Title: INPP5B (Type II inositol 1,4,5-trisphosphate 5-phosphatase), Homo sapiens [P32019]

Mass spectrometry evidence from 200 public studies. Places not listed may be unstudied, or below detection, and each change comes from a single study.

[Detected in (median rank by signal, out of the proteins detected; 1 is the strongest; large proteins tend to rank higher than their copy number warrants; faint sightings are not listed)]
hCMEC/D3 cells [rank 610 of 3200 (1 study)]
CD4+ CAR-T cells [rank 1200 of 5100 (1 study)]
platelets [rank 970 of 3500 (5 studies, 500 to 2300)]
COR-L24 cells [rank 1600 of 8500 (1 study)]
TEX cells [rank 1500 of 6800 (1 study)]
blood platelets [rank 930 of 2600 (2 studies, 790 to 1100)]
OCI-Ly1 cells [rank 1800 of 7900 (1 study)]
EGI-1 cells [rank 1600 of 5800 (1 study)]
NALM-6 cells [rank 2000 of 8100 (1 study)]
B cells [rank 1500 of 4900 (2 studies, 1500 to 1600)]
lung tumor [rank 2000 of 6800 (2 studies, 1300 to 2700)]
T-ALL cells [rank 2100 of 7500 (1 study)]
K029A cells [rank 2100 of 6600 (1 study)]
head and neck squamous cell carcinoma tumor [rank 2500 of 9200 (1 study)]
T2 cells [rank 1900 of 4700 (1 study)]
RCC4 cells [rank 2200 of 6300 (1 study)]
SET-2 cells [rank 2200 of 5900 (1 study)]
embryonic stem cells [rank 2800 of 9000 (3 studies, 2500 to 4700)]
HFFF-TERT fibroblasts (Homo sapiens with human cytomegalovirus) [rank 2200 of 5800 (1 study)]
CD34+ hematopoietic stem/progenitor cells [rank 2600 of 7000 (1 study)]
KBM-7 cells [rank 2800 of 7500 (1 study)]
blood [rank 1900 of 3400 (1 study)]
testis [rank 2100 of 3900 (2 studies, 1200 to 3000)]
Ramos cells [rank 2500 of 5500 (4 studies, 1400 to 3100)]
HEL92.1.7 cells [rank 2600 of 5800 (1 study)]
U-937 cells [rank 2700 of 6100 (4 studies, 2000 to 3900)]
embryoid bodies [rank 3000 of 7200 (1 study)]
MDA-MB-468 cells [rank 3300 of 8800 (2 studies, 3000 to 3600)]
peripheral blood mononuclear cells [rank 2800 of 6100 (4 studies, 1300 to 2900)]
KG-1 cells [rank 2800 of 6000 (1 study)]
MCF7 cells [rank 3100 of 7200 (5 studies, 1200 to 5400)]
1321N1 cells [rank 3800 of 11000 (1 study)]
KM12L4a cells [rank 2800 of 5600 (1 study)]
HT-1080 cells [rank 3500 of 8900 (1 study)]
cervical squamous cell carcinoma cells [rank 3000 of 6300 (1 study)]
HAP1 cells [rank 3300 of 7600 (5 studies, 2500 to 4700)]
neutrophils [rank 2400 of 3900 (2 studies, 1300 to 3400)]
KG-1a cells [rank 3000 of 6000 (1 study)]
OCI-AML3 cells [rank 2800 of 5200 (2 studies, 1600 to 4000)]
mobilized peripheral blood CD34+ cells [rank 3600 of 8300 (1 study)]
iPSC-derived neuronal cells [rank 3400 of 7600 (1 study)]
UT-7 cells [rank 3000 of 5900 (1 study)]
memory T cells [rank 2900 of 5500 (1 study)]
NB4 cells [rank 3100 of 6000 (1 study)]
RS4;11 cells [rank 3100 of 5800 (1 study)]
ME-1 cells [rank 3100 of 5800 (1 study)]
H441 cells [rank 3600 of 7700 (2 studies, 3100 to 4000)]
placenta barrier model [rank 3500 of 7000 (1 study)]
SKM-1 cells [rank 3300 of 6000 (1 study)]
SEM cells [rank 3900 of 8100 (1 study)]
HL-60 cells [rank 3300 of 5700 (3 studies, 2900 to 3300)]
K562 cells [rank 3600 of 6900 (14 studies, middle half 2800 to 4200)]
SH-SY5Y cells [rank 4200 of 9400 (2 studies, 3400 to 4900)]
HMy2.C1R cells [rank 3800 of 7700 (1 study)]
NCI-H929 cells [rank 4000 of 8500 (1 study)]
Ishikawa cells [rank 3600 of 6800 (1 study)]
U1 cells (Homo sapiens with Human immunodeficiency virus 1) [rank 3500 of 6400 (1 study)]
MM.1S cells [rank 3300 of 5900 (3 studies, 1600 to 4200)]
HCT-15 cells [rank 3200 of 5400 (1 study)]
lymphoma cell lines [rank 4200 of 9100 (1 study)]
iPSC-derived microglia [rank 3600 of 6700 (2 studies, 3400 to 3900)]
leukemic stem/progenitor cells [rank 3900 of 7800 (1 study)]
THP-1 cells [rank 3500 of 6000 (5 studies, 3000 to 4200)]
articular chondrocytes [rank 3800 of 7200 (1 study)]
PSN1 cells [rank 4200 of 8900 (1 study)]
JJN-3 cells [rank 4200 of 8400 (1 study)]
Jurkat cells [rank 4000 of 7500 (7 studies, 2900 to 5900)]
AML cells [rank 3400 of 5400 (2 studies, 2900 to 3900)]
Kasumi-1 cells [rank 3600 of 5900 (1 study)]
trophectoderm-like cells [rank 4400 of 8600 (1 study)]
brain [rank 3700 of 6300 (1 study)]
JeKo-1 cells [rank 3500 of 5500 (1 study)]
EOL-1 cells [rank 3600 of 5900 (1 study)]
giant cell tumor of bone cells [rank 4000 of 7000 (1 study)]
H460 cells [rank 3800 of 6500 (1 study)]
THP-1 cells (Homo sapiens with Semliki Forest virus) [rank 3400 of 4900 (1 study)]
naive T cells [rank 3500 of 5400 (1 study)]
PLB-985 cells [rank 3700 of 5900 (1 study)]
IMR-90 cells [rank 4300 of 8100 (1 study)]
MV4-11 cells [rank 4100 of 7400 (3 studies, 3200 to 5600)]
THP-1 macrophages (Homo sapiens with Vaccinia virus) [rank 4100 of 7200 (1 study)]
osteosarcoma cells [rank 4100 of 7100 (1 study)]
cancer cell lines [rank 4200 of 7300 (1 study)]
Merkel cell carcinoma xenograft tumor (Homo sapiens with Mus musculus) [rank 5100 of 11000 (1 study)]
pelvis [rank 3700 of 5400 (1 study)]
A673 cells [rank 3900 of 6300 (1 study)]
LS180 cells [rank 5200 of 11000 (1 study)]
glioblastoma cells [rank 4700 of 8700 (2 studies, 4600 to 4700)]
SD-1 cells [rank 3800 of 5700 (1 study)]
THP-1 macrophages [rank 3800 of 5500 (3 studies, 2900 to 4100)]
HEK293 cells [rank 4500 of 7900 (12 studies, middle half 3900 to 4800)]
peripheral blood leukemia cells [rank 3800 of 5500 (1 study)]
pluripotent stem cells [rank 3800 of 5600 (1 study)]
OVCAR-8 cells [rank 4200 of 6600 (1 study)]
OCI-AML5 cells [rank 4000 of 5900 (1 study)]
MEL202 R625G-DEG cells [rank 4700 of 7900 (1 study)]
Flp-In 293 cells [rank 4600 of 7700 (1 study)]
CD8+ CAR-T cells [rank 4200 of 6400 (1 study)]
HEK293 Flp-In cells [rank 4800 of 8400 (1 study)]
MOLM-13 cells [rank 4000 of 5800 (3 studies, 2300 to 6300)]
Mono-Mac-6 cells [rank 4100 of 6000 (1 study)]
induced pluripotent stem cells [rank 4600 of 7500 (8 studies, middle half 2800 to 5000)]
MEG-01 cells [rank 4500 of 7300 (2 studies, 4100 to 4900)]
HEK293T cells [rank 4600 of 7500 (8 studies, middle half 3700 to 5300)]
MM6 cells [rank 4100 of 5900 (1 study)]
DLD-1 cells [rank 5200 of 9300 (2 studies, 4400 to 5900)]
D283 Med cells [rank 5200 of 9600 (1 study)]
prostate cancer organoids [rank 4600 of 7100 (1 study)]
LNCaP AI cells [rank 4500 of 6700 (1 study)]
bone marrow mesenchymal stem cells [rank 4600 of 7100 (1 study)]
kidney tubular epithelial cells [rank 5300 of 9200 (1 study)]
osteoblasts [rank 4700 of 7100 (1 study)]
Flp-In T-REx 293 cells [rank 5100 of 8300 (1 study)]
A375 cells [rank 5300 of 9000 (1 study)]
HaCaT cells (Homo sapiens with Human alphaherpesvirus 1) [rank 4600 of 6600 (1 study)]
MDA-MB-231 cells [rank 5400 of 9300 (3 studies, 3100 to 5900)]
mesenchymal stem cells [rank 4900 of 7500 (1 study)]
SK-MEL-28 cells [rank 5900 of 11000 (1 study)]
foreskin fibroblasts [rank 4800 of 7200 (1 study)]
MelJuSo cells [rank 4700 of 6700 (1 study)]
MCF7 and T47D cells [rank 4900 of 7400 (1 study)]
HMC3 cells [rank 5100 of 8100 (2 studies, 4900 to 5400)]
T-REx-293 cells [rank 5400 of 8900 (1 study)]
HT-29 cells [rank 4700 of 6800 (1 study)]
HCT116 cells [rank 5400 of 8300 (5 studies, 4200 to 5600)]
RC-K8 cells [rank 5200 of 7800 (1 study)]
NCI-H660 cells [rank 5800 of 9500 (1 study)]
Huh7 cells [rank 6300 of 11000 (1 study)]
urothelial cells [rank 5200 of 7500 (1 study)]
urothelial cells (Homo sapiens with BK polyomavirus) [rank 5300 of 7500 (1 study)]
iPSC-derived cardiomyocytes [rank 5700 of 8600 (2 studies, 4300 to 7000)]
SW480 cells [rank 5900 of 8800 (2 studies, 5800 to 6100)]
prostate cancer cells [rank 6300 of 9600 (1 study)]
SW1463 cells [rank 6000 of 8600 (1 study)]
PC-3 cells [rank 6300 of 9000 (1 study)]

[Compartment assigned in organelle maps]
cytosol [U2OS cells, HEK293 cells, SGBS preadipocytes]
cytosol, including cytoskeleton [HCC827 cells, NCI-H322 cells]

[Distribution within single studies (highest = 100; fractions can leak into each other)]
haematopoietic and lymphoid cancer cell lines 100, pleura cancer cell lines 73, prostate cancer cell lines 64, stomach cancer cell lines 58, down to esophagus cancer cell lines 42
HCC1187 cells 100, HCC70 cells 64, HCC1569 cells 56, MCF7 cells 37, down to SK-BR-3 cells 25
MDA-MB-468 cells 100, HCC2157 cells 59, MDA-MB-231 cells 54, MDA-MB-453 cells 51, down to BT-549 cells 40
induced pluripotent stem cells 100, embryoid bodies 97, foreskin fibroblasts 41
induced pluripotent stem cells 100, HT-29 cells 45, RKO cells 38
SET-2 cells 100, HEL92.1.7 cells 70, KG-1 cells 63, KG-1a cells 55, down to SIG-M5 cells 16
COR-L24 cells 100, TT cells 2, KYSE-270 cells 1
fractions of HEK293T cells: whole 100, microsomes 76, REEP5-positive ER membrane vesicles 34

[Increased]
human acute myeloid leukaemia cells | TGS1 knockdown vs control shRNA | 1.5x (n=3)
FACS-sorted erythroid cells from in vitro differentiation of human CD34+ hematopoietic stem and progenitor cells | late basophilic stage vs proerythroblast/early basophilic stage | 1.6x (n=4)
patient-derived GNS166 glioma stem cells cultured as adherent neural stem cell cultures | 5 µM FRB56 vs untreated | 1.9x (n=4)
human HEK293T cells | HBO1 overexpression vs empty vector | quantified only in HBO1 overexpression (n=3)
total lysate of human IMR90 lung fibroblasts | replicative senescent vs proliferative | 2.4x (n=4)
H9 human embryonic stem cells differentiating into induced neurons by NGN2 induction | day 1 vs day 0 of neuronal differentiation | 1.4x (n=2)
H9 human embryonic stem cells differentiating into induced neurons by NGN2 induction | day 2 vs day 0 of neuronal differentiation | 1.4x (n=2)
human induced pluripotent stem cells 201B7 vs human dermal fibroblasts HDF1388 in culture | iPSC 201B7 vs parental dermal fibroblasts | 3.5x (n=3)
human SW620 colorectal adenocarcinoma cells vs human SW480 colorectal adenocarcinoma cells | SW620 vs SW480 cells | 1.4x (n=3)

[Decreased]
primary B cells isolated from human peripheral blood and cultured | EBV infection (2 days) vs uninfected | 1.4x (n=3)
10-week cortical organoids differentiated from human induced pluripotent stem cells vs human induced pluripotent stem cells (UCLiOO017-A-1 line) | cortical organoids (IDMA medium) vs undifferentiated iPSCs | quantified only in iPSC (n=3)
human HEK293 cells | FLAG-UPF3A overexpression vs wild type | quantified only in wild type (n=4)
NP-40-insoluble fraction of human IMR90 lung fibroblasts | replicative senescent vs proliferative | 1.7x (n=4)
human hiPSC-derived Ngn2-induced neurons vs human hiPSCs | Ngn2-induced neurons (18 days) vs hiPSCs | 4.4x (n=2)
H9 human embryonic stem cells differentiating into induced neurons by NGN2 induction | day 10 vs day 0 of neuronal differentiation | 1.4x (n=2)
H9 human embryonic stem cells differentiating into induced neurons by NGN2 induction | day 12 vs day 0 of neuronal differentiation | 1.4x (n=2)
human iPSC-derived cells carrying doxycycline-inducible NGN2, cultured feeder-free | day 7 of neuronal induction vs undifferentiated iPSCs | quantified only in iPSC (n=3)
laser-microdissected inner epidermis (excluding stratum corneum) of human skin biopsies | lesional vs non-lesional skin of psoriasis patients | 1.5x (n=8)
human iPSC-derived cardiomyocytes | day 60 vs day 5 of maturation, cTnC D65A mutant | 8.7x (n=3)
human induced pluripotent stem cells differentiated into keratinocytes in culture | day 17 of differentiation vs day 0 | 2x (n=5)
human KOLF2.1J iPSCs differentiated into neurons in culture | day 7 of neuronal differentiation vs undifferentiated iPSCs | 2.8x (n=5)
human KOLF2.1J iPSCs differentiated into neurons in culture | day 10 of neuronal differentiation vs undifferentiated iPSCs | 6.6x (n=5)
human NGN3-inducible iPSC-derived neurons (NGN3m line) differentiated in culture | day 5 vs day 0 of doxycycline-induced NGN3 differentiation | quantified only in Day 0 (n=3)
human Ff-I01 iPSCs differentiated into hepatocyte-like cells in 2D culture | day 4 of differentiation vs day 0 iPSCs | 2.1x (n=2)
human Ff-I01 iPSCs differentiated into hepatocyte-like cells in 2D culture | day 7 of differentiation vs day 0 iPSCs | 4x (n=3)
human Ff-I01 iPSCs differentiated into hepatocyte-like cells in 2D culture | day 9 of differentiation vs day 0 iPSCs | 3.1x (n=3)
human Ff-I01 iPSCs differentiated into hepatocyte-like cells in 2D culture | day 11 of differentiation vs day 0 iPSCs | 3.8x (n=3); this study has 3 more such comparisons
human K029A melanoma cells | chronic BRAF-inhibitor resistant vs parental, both DMSO-treated | 1.7x (n=3)
human K562 cells with SNORD98 gene inactivated | PMA vs untreated, in SNORD98-inactivated cells | quantified only in SNORD98 KO untreated (n=4)
human K562 chronic myeloid leukemia cells and their imatinib-resistant derivative ImR | imatinib-resistant ImR vs parental K562, both drug-free | 1.3x (n=4)
human MCF7 breast cancer cells | long-term estrogen deprivation vs parental regular medium | 1.6x (n=3)
pancreatic cells differentiated in vitro from human embryonic stem cell line HUES8 | day 59 duct-like organoids vs day 13 pancreatic progenitors | 1.9x (n=3)
human SH-SY5Y neuroblastoma cells | differentiation for 10 days vs undifferentiated, wild type | 1.8x (n=3)

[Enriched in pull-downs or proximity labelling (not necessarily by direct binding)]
Strep affinity pull-downs from human HEK293T cells | TwinStrep-AMPK alpha1 pull-down vs vector control pull-down | 6.6x (n=3)
streptavidin pull-downs from human HEK293T (Flp-In T-REx 293) cells with tetracycline-induced expression of the biotin ligase BirA*, grown with biotin | PSMC2-BirA* pull-down vs BirA* alone | 7.2x (n=4)
RNA-binding protein pull-downs from human Jurkat T cells co-incubated with EVs from RBE cells | EV RNA-tagged pull-down vs control, 1 h co-incubation | quantified only in EV RNA 1 h (n=3)
RNA-binding protein pull-downs from human Jurkat T cells co-incubated with EVs from RBE cells | EV RNA-tagged pull-down vs control, 3 h co-incubation | quantified only in EV RNA 3 h (n=3)
RNA-binding protein pull-downs from human Jurkat T cells co-incubated with EVs from RBE cells | EV RNA-tagged pull-down vs control, 5 h co-incubation | quantified only in EV RNA 5 h (n=3)

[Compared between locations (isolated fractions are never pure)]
Homo sapiens CD4+ T cells | nucleus vs cytosol, resting cells | 4.6x lower (n=3)
Homo sapiens CD4+ T cells | membrane/organelle fraction vs cytosol, resting cells | 2.6x lower (n=3)
Homo sapiens | fibroblasts vs iPSCs | 2.4x lower (n=3)
Homo sapiens | HT-29 cells vs iPSCs | 2.1x lower (n=3)
Homo sapiens | RKO cells vs iPSCs | 2.6x lower (n=3)